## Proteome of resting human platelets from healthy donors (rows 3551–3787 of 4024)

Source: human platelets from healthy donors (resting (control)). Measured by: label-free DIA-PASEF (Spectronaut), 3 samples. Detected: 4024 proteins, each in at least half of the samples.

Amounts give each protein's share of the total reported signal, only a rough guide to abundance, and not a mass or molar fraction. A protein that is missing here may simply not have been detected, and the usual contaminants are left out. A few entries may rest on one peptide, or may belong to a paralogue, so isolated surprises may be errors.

3551. GNAI1 (Guanine nucleotide-binding protein G(i) subunit alpha-1); 7.1 ppm
3552. MRTO4 (mRNA turnover protein 4 homolog); 7.1 ppm
3553. MAP3K2 (Mitogen-activated protein kinase kinase kinase 2); 7.1 ppm
3554. EIF4E2 (Eukaryotic translation initiation factor 4E type 2); 7.1 ppm
3555. FERRY3 (Ferry endosomal RAB5 effector complex subunit 3); 7.1 ppm
3556. EMP3 (Epithelial membrane protein 3); 7.1 ppm
3557. TCAF1 (TRPM8 channel-associated factor 1); 7.1 ppm
3558. AP4E1 (AP-4 complex subunit epsilon-1); 7.1 ppm
3559. CHMP5 (Charged multivesicular body protein 5); 7.1 ppm
3560. PGM3 (Phosphoacetylglucosamine mutase); 7 ppm
3561. ELMO2 (Engulfment and cell motility protein 2); 7 ppm
3562. VAMP4 (Vesicle-associated membrane protein 4); 7 ppm
3563. TRAM2 (Translocating chain-associated membrane protein 2); 7 ppm
3564. MARS2 (Methionine--tRNA ligase, mitochondrial); 7 ppm
3565. DENND2D (DENN domain-containing protein 2D); 6.9 ppm
3566. MRPL4 (Large ribosomal subunit protein uL4m); 6.9 ppm
3567. SH3PXD2B (SH3 and PX domain-containing protein 2B); 6.9 ppm
3568. USP10 (Ubiquitin carboxyl-terminal hydrolase 10); 6.9 ppm
3569. DDX60 (Probable ATP-dependent RNA helicase DDX60); 6.9 ppm
3570. CLCN7 (H(+)/Cl(-) exchange transporter 7); 6.9 ppm
3571. EIF2D (Eukaryotic translation initiation factor 2D); 6.9 ppm
3572. IRF5 (Interferon regulatory factor 5); 6.9 ppm
3573. KIF13A (Kinesin-like protein KIF13A); 6.9 ppm
3574. PCOLCE (Procollagen C-endopeptidase enhancer 1); 6.9 ppm
3575. PCYT1B (Choline-phosphate cytidylyltransferase B); 6.8 ppm
3576. ARL6 (ADP-ribosylation factor-like protein 6); 6.8 ppm
3577. COG8 (Conserved oligomeric Golgi complex subunit 8); 6.8 ppm
3578. MTMR1 (Phosphatidylinositol-3-phosphate phosphatase MTMR1); 6.8 ppm
3579. MCTP2 (Multiple C2 and transmembrane domain-containing protein 2); 6.8 ppm
3580. MKRN2 (E3 ubiquitin-protein ligase makorin-2); 6.8 ppm
3581. TRADD (Tumor necrosis factor receptor type 1-associated DEATH domain protein); 6.7 ppm
3582. TMEM150C (Transmembrane protein 150C); 6.7 ppm
3583. CHSY1 (Chondroitin sulfate synthase 1); 6.7 ppm
3584. NDOR1 (NADPH-dependent diflavin oxidoreductase 1); 6.7 ppm
3585. FUNDC2 (FUN14 domain-containing protein 2); 6.7 ppm
3586. LMF1 (Lipase maturation factor 1); 6.7 ppm
3587. SDCBP (Syntenin-1); 6.7 ppm
3588. MRPL14 (Large ribosomal subunit protein uL14m); 6.7 ppm
3589. NDUFA1 (NADH dehydrogenase [ubiquinone] 1 alpha subcomplex subunit 1); 6.7 ppm
3590. SEC11C (Signal peptidase complex catalytic subunit SEC11C); 6.7 ppm
3591. THNSL1 (Threonine synthase-like 1); 6.6 ppm
3592. HS2ST1 (Heparan sulfate 2-O-sulfotransferase 1); 6.6 ppm
3593. DTNBP1 (Dysbindin); 6.6 ppm
3594. BRAP (BRCA1-associated protein); 6.6 ppm
3595. HSDL2 (Hydroxysteroid dehydrogenase-like protein 2); 6.6 ppm
3596. LUZP1 (Leucine zipper protein 1); 6.6 ppm
3597. MRPL15 (Large ribosomal subunit protein uL15m); 6.6 ppm
3598. AP4B1 (AP-4 complex subunit beta-1); 6.6 ppm
3599. BLOC1S1 (Biogenesis of lysosome-related organelles complex 1 subunit 1); 6.5 ppm
3600. KIDINS220 (Kinase D-interacting substrate of 220 kDa); 6.5 ppm
3601. ATP7A (Copper-transporting ATPase 1); 6.5 ppm
3602. WIPI2 (WD repeat domain phosphoinositide-interacting protein 2); 6.5 ppm
3603. CNOT7 (CCR4-NOT transcription complex subunit 7); 6.5 ppm
3604. ELANE (Neutrophil elastase); 6.5 ppm
3605. ALDH3A2 (Aldehyde dehydrogenase family 3 member A2); 6.5 ppm
3606. RAC3 (Ras-related C3 botulinum toxin substrate 3); 6.5 ppm
3607. GBA1 (Lysosomal acid glucosylceramidase); 6.4 ppm
3608. RCHY1 (RING finger and CHY zinc finger domain-containing protein 1); 6.4 ppm
3609. LARS2 (Leucine--tRNA ligase, mitochondrial); 6.4 ppm
3610. NECTIN1 (Nectin-1); 6.4 ppm
3611. GTF3C5 (General transcription factor 3C polypeptide 5); 6.4 ppm
3612. KIFC3 (Kinesin-like protein KIFC3); 6.4 ppm
3613. TAB3 (TGF-beta-activated kinase 1 and MAP3K7-binding protein 3); 6.4 ppm
3614. NDUFB1 (NADH dehydrogenase [ubiquinone] 1 beta subcomplex subunit 1); 6.4 ppm
3615. ARRDC1 (Arrestin domain-containing protein 1); 6.4 ppm
3616. LMAN2L (VIP36-like protein); 6.4 ppm
3617. DENND4B (DENN domain-containing protein 4B); 6.3 ppm
3618. ALG9 (Alpha-1,2-mannosyltransferase ALG9); 6.3 ppm
3619. GRK3 (G protein-coupled receptor kinase 3); 6.3 ppm
3620. NHEJ1 (Non-homologous end-joining factor 1); 6.3 ppm
3621. OXSM (3-oxoacyl-[acyl-carrier-protein] synthase, mitochondrial); 6.3 ppm
3622. BMP2K (BMP-2-inducible protein kinase); 6.3 ppm
3623. THEM4 (Acyl-coenzyme A thioesterase THEM4); 6.3 ppm
3624. TUBGCP6 (Gamma-tubulin complex component 6); 6.3 ppm
3625. PIK3CA (Phosphatidylinositol 4,5-bisphosphate 3-kinase catalytic subunit alpha isoform); 6.3 ppm
3626. F12 (Coagulation factor XII); 6.3 ppm
3627. COPZ2 (Coatomer subunit zeta-2); 6.3 ppm
3628. COMMD2 (COMM domain-containing protein 2); 6.3 ppm
3629. JMJD6 (Bifunctional arginine demethylase and lysyl-hydroxylase JMJD6); 6.3 ppm
3630. DTX3L (E3 ubiquitin-protein ligase DTX3L); 6.2 ppm
3631. FAR1 (Fatty acyl-CoA reductase 1); 6.2 ppm
3632. PAG1 (Phosphoprotein associated with glycosphingolipid-enriched microdomains 1); 6.2 ppm
3633. CRYM (Ketimine reductase mu-crystallin); 6.2 ppm
3634. LYRM7 (Complex III assembly factor LYRM7); 6.2 ppm
3635. TRIP4 (Activating signal cointegrator 1); 6.2 ppm
3636. C19orf25 (UPF0449 protein C19orf25); 6.2 ppm
3637. CRELD2 (Protein disulfide isomerase CRELD2); 6.1 ppm
3638. GLCCI1 (Glucocorticoid-induced transcript 1 protein); 6.1 ppm
3639. SMG9 (Nonsense-mediated mRNA decay factor SMG9); 6.1 ppm
3640. TAPT1 (Transmembrane anterior posterior transformation protein 1 homolog); 6.1 ppm
3641. PPP2R5B (Serine/threonine-protein phosphatase 2A 56 kDa regulatory subunit beta isoform); 6.1 ppm
3642. SUPV3L1 (ATP-dependent RNA helicase SUPV3L1, mitochondrial); 6.1 ppm
3643. PRR5L (Proline-rich protein 5-like); 6 ppm
3644. TRIM4 (E3 ubiquitin-protein ligase TRIM4); 6 ppm
3645. NUDT9 (ADP-ribose pyrophosphatase, mitochondrial); 6 ppm
3646. TMEM11 (Transmembrane protein 11, mitochondrial); 6 ppm
3647. RICTOR (Rapamycin-insensitive companion of mTOR); 6 ppm
3648. MFSD10 (Major facilitator superfamily domain-containing protein 10); 6 ppm
3649. MLX (Max-like protein X); 6 ppm
3650. MYO1B (Unconventional myosin-Ib); 6 ppm
3651. COQ9 (Ubiquinone biosynthesis protein COQ9, mitochondrial); 5.9 ppm
3652. Q6ZSR9 (Uncharacterized protein FLJ45252); 5.9 ppm
3653. ENG (Endoglin); 5.9 ppm
3654. CTSB (Cathepsin B); 5.9 ppm
3655. ZFPL1 (Zinc finger protein-like 1); 5.8 ppm
3656. TECPR1 (Tectonin beta-propeller repeat-containing protein 1); 5.8 ppm
3657. ADGRG1 (Adhesion G-protein coupled receptor G1); 5.8 ppm
3658. SCAI (Protein SCAI); 5.8 ppm
3659. MGAT4C (Alpha-1,3-mannosyl-glycoprotein 4-beta-N-acetylglucosaminyltransferase C); 5.8 ppm
3660. PPP2CA (Serine/threonine-protein phosphatase 2A catalytic subunit alpha isoform); 5.8 ppm
3661. CNOT10 (CCR4-NOT transcription complex subunit 10); 5.8 ppm
3662. PLEKHG3 (Pleckstrin homology domain-containing family G member 3); 5.8 ppm
3663. PNMA1 (Paraneoplastic antigen Ma1); 5.8 ppm
3664. ITIH3 (Inter-alpha-trypsin inhibitor heavy chain H3); 5.7 ppm
3665. TRAV12-3 (T cell receptor alpha variable 12-3); 5.7 ppm
3666. CDC27 (Cell division cycle protein 27 homolog); 5.7 ppm
3667. CAMSAP1 (Calmodulin-regulated spectrin-associated protein 1); 5.7 ppm
3668. NUDT19 (Acyl-coenzyme A diphosphatase NUDT19); 5.7 ppm
3669. SPECC1L (Cytospin-A); 5.7 ppm
3670. PLEKHA2 (Pleckstrin homology domain-containing family A member 2); 5.7 ppm
3671. ADPRS (ADP-ribosylhydrolase ARH3); 5.7 ppm
3672. UBP1 (Upstream-binding protein 1); 5.7 ppm
3673. CASKIN2 (Caskin-2); 5.6 ppm
3674. ITGB1BP2 (Integrin beta-1-binding protein 2); 5.6 ppm
3675. TDRKH (Tudor and KH domain-containing protein); 5.6 ppm
3676. LETMD1 (LETM1 domain-containing protein 1); 5.6 ppm
3677. MANBA (Beta-mannosidase); 5.6 ppm
3678. FUBP1 (Far upstream element-binding protein 1); 5.6 ppm
3679. UBE2G1 (Ubiquitin-conjugating enzyme E2 G1); 5.6 ppm
3680. ZER1 (Protein zer-1 homolog); 5.6 ppm
3681. MAPK12 (Mitogen-activated protein kinase 12); 5.5 ppm
3682. DCP1A (mRNA-decapping enzyme 1A); 5.5 ppm
3683. PRMT3 (Protein arginine N-methyltransferase 3); 5.5 ppm
3684. PTGR1 (Prostaglandin reductase 1); 5.5 ppm
3685. BLOC1S4 (Biogenesis of lysosome-related organelles complex 1 subunit 4); 5.5 ppm
3686. SMCR8 (Guanine nucleotide exchange protein SMCR8); 5.4 ppm
3687. CETN2 (Centrin-2); 5.4 ppm
3688. TMX2 (Thioredoxin-related transmembrane protein 2); 5.3 ppm
3689. ARSD (Arylsulfatase D); 5.3 ppm
3690. KDSR (3-ketodihydrosphingosine reductase); 5.3 ppm
3691. SERTAD2 (SERTA domain-containing protein 2); 5.3 ppm
3692. SNX24 (Sorting nexin-24); 5.3 ppm
3693. NFX1 (Transcriptional repressor NF-X1); 5.3 ppm
3694. ZFYVE27 (Protrudin); 5.3 ppm
3695. TMEM256 (Transmembrane protein 256); 5.3 ppm
3696. BLOC1S3 (Biogenesis of lysosome-related organelles complex 1 subunit 3); 5.2 ppm
3697. TBC1D7 (TBC1 domain family member 7); 5.2 ppm
3698. GPR180 (Integral membrane protein GPR180); 5.2 ppm
3699. NUP93 (Nuclear pore complex protein Nup93); 5.2 ppm
3700. SCGB1D1 (Secretoglobin family 1D member 1); 5.2 ppm
3701. PLS1 (Plastin-1); 5.2 ppm
3702. RAB24 (Ras-related protein Rab-24); 5.2 ppm
3703. SIKE1 (Suppressor of IKBKE 1); 5.2 ppm
3704. FRY (Protein furry homolog); 5.2 ppm
3705. OTUD4 (OTU domain-containing protein 4); 5.2 ppm
3706. SH2B3 (SH2B adapter protein 3); 5.1 ppm
3707. F13B (Coagulation factor XIII B chain); 5.1 ppm
3708. PEX6 (Peroxisomal ATPase PEX6); 5.1 ppm
3709. ABCA3 (Phospholipid-transporting ATPase ABCA3); 5.1 ppm
3710. CPPED1 (Serine/threonine-protein phosphatase CPPED1); 5.1 ppm
3711. CNOT2 (CCR4-NOT transcription complex subunit 2); 5.1 ppm
3712. MMP1 (Interstitial collagenase); 5.1 ppm
3713. GLTP (Glycolipid transfer protein); 5 ppm
3714. PARS2 (Probable proline--tRNA ligase, mitochondrial); 5 ppm
3715. ALS2 (Alsin); 5 ppm
3716. CCDC92 (Coiled-coil domain-containing protein 92); 5 ppm
3717. LPGAT1 (Acyl-CoA:lysophosphatidylglycerol acyltransferase 1); 5 ppm
3718. SEPHS2 (Selenide, water dikinase 2); 5 ppm
3719. STX10 (Syntaxin-10); 5 ppm
3720. HDHD5 (Haloacid dehalogenase-like hydrolase domain-containing 5); 4.9 ppm
3721. TARBP1 (tRNA (guanosine(18)-2'-O)-methyltransferase TARBP1); 4.9 ppm
3722. FCSK (L-fucose kinase); 4.9 ppm
3723. TPCN1 (Two pore channel protein 1); 4.9 ppm
3724. MVB12B (Multivesicular body subunit 12B); 4.9 ppm
3725. BORCS7 (BLOC-1-related complex subunit 7); 4.9 ppm
3726. SMIM12 (Small integral membrane protein 12); 4.9 ppm
3727. MARF1 (Meiosis regulator and mRNA stability factor 1); 4.8 ppm
3728. MRPS23 (Small ribosomal subunit protein mS23); 4.8 ppm
3729. UNC13B (Protein unc-13 homolog B); 4.8 ppm
3730. SH3BP5 (SH3 domain-binding protein 5); 4.8 ppm
3731. CAPN5 (Calpain-5); 4.8 ppm
3732. CLN5 (Bis(monoacylglycero)phosphate synthase CLN5); 4.8 ppm
3733. FAM117B (Protein FAM117B); 4.8 ppm
3734. HAUS5 (HAUS augmin-like complex subunit 5); 4.7 ppm
3735. EVL (Ena/VASP-like protein); 4.7 ppm
3736. PTMS (Parathymosin); 4.7 ppm
3737. PTAFR (Platelet-activating factor receptor); 4.7 ppm
3738. PNPLA8 (Calcium-independent phospholipase A2-gamma); 4.7 ppm
3739. IRAK1 (Interleukin-1 receptor-associated kinase 1); 4.7 ppm
3740. TAOK2 (Serine/threonine-protein kinase TAO2); 4.7 ppm
3741. LYSMD2 (LysM and putative peptidoglycan-binding domain-containing protein 2); 4.7 ppm
3742. DNAJB4 (DnaJ homolog subfamily B member 4); 4.7 ppm
3743. IGSF8 (Immunoglobulin superfamily member 8); 4.7 ppm
3744. EZR (Ezrin); 4.7 ppm
3745. MACO1 (Macoilin); 4.6 ppm
3746. NMD3 (60S ribosomal export protein NMD3); 4.6 ppm
3747. SLC66A3 (Solute carrier family 66 member 3); 4.6 ppm
3748. ZNF136 (Zinc finger protein 136); 4.6 ppm
3749. FHIT (Bis(5'-adenosyl)-triphosphatase); 4.6 ppm
3750. TBCC (Tubulin-specific chaperone C); 4.5 ppm
3751. PSMG1 (Proteasome assembly chaperone 1); 4.5 ppm
3752. TRAPPC6B (Trafficking protein particle complex subunit 6B); 4.5 ppm
3753. TMEM179B (Transmembrane protein 179B); 4.5 ppm
3754. RASAL3 (RAS protein activator like-3); 4.5 ppm
3755. TBC1D14 (TBC1 domain family member 14); 4.5 ppm
3756. HEXIM1 (Protein HEXIM1); 4.5 ppm
3757. PI4K2A (Phosphatidylinositol 4-kinase type 2-alpha); 4.4 ppm
3758. SEH1L (Nucleoporin SEH1); 4.4 ppm
3759. PDCD4 (Programmed cell death protein 4); 4.4 ppm
3760. PLEKHJ1 (Pleckstrin homology domain-containing family J member 1); 4.4 ppm
3761. GSTM4 (Glutathione S-transferase Mu 4); 4.4 ppm
3762. DDX19B (ATP-dependent RNA helicase DDX19B); 4.3 ppm
3763. SLC7A1 (High affinity cationic amino acid transporter 1); 4.3 ppm
3764. ARSB (Arylsulfatase B); 4.3 ppm
3765. RCC1L (RCC1-like G exchanging factor-like protein); 4.3 ppm
3766. MAP2K5 (Dual specificity mitogen-activated protein kinase kinase 5); 4.3 ppm
3767. DHX36 (ATP-dependent DNA/RNA helicase DHX36); 4.2 ppm
3768. VEZT (Vezatin); 4.2 ppm
3769. NAPB (Beta-soluble NSF attachment protein); 4.2 ppm
3770. OSBPL1A (Oxysterol-binding protein-related protein 1); 4.2 ppm
3771. GDAP2 (Ganglioside-induced differentiation-associated protein 2); 4.2 ppm
3772. DGAT1 (Diacylglycerol O-acyltransferase 1); 4.2 ppm
3773. NOTCH1 (Neurogenic locus notch homolog protein 1); 4.1 ppm
3774. C1orf50 (Uncharacterized protein C1orf50); 4.1 ppm
3775. ALG6 (Dolichyl pyrophosphate Man9GlcNAc2 alpha-1,3-glucosyltransferase); 4.1 ppm
3776. CHAC2 (Glutathione-specific gamma-glutamylcyclotransferase 2); 4.1 ppm
3777. MARCKSL1 (MARCKS-related protein); 4.1 ppm
3778. FBXO3 (F-box only protein 3); 4.1 ppm
3779. NPTN (Neuroplastin); 4.1 ppm
3780. AKAP13 (A-kinase anchor protein 13); 4 ppm
3781. SDF2 (Stromal cell-derived factor 2); 4 ppm
3782. TLK1 (Serine/threonine-protein kinase tousled-like 1); 4 ppm
3783. CBX3 (Chromobox protein homolog 3); 4 ppm
3784. ATXN2 (Ataxin-2); 3.9 ppm
3785. TNFSF13 (Tumor necrosis factor ligand superfamily member 13); 3.9 ppm
3786. GFM2 (Ribosome-releasing factor 2, mitochondrial); 3.9 ppm
3787. MYO1E (Unconventional myosin-Ie); 3.9 ppm